== Francisella tularensis tRNA (guanine-N(7)-)-methyltransferase (trmB) ==

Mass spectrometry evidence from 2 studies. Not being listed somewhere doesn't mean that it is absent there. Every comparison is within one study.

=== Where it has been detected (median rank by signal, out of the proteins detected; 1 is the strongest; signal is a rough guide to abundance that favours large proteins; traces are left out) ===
cultured cells — no. 850 of 1300 (1 study)

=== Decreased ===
lpxD1 null mutant vs wild type, both at 18 °C [membrane-enriched fraction of Francisella tularensis subsp. novicida U112 cultures]: 1.7x (n=3)
lpxD1 null mutant vs wild type, both at 21 °C [membrane-enriched fraction of Francisella tularensis subsp. novicida U112 cultures]: 1.7x (n=3)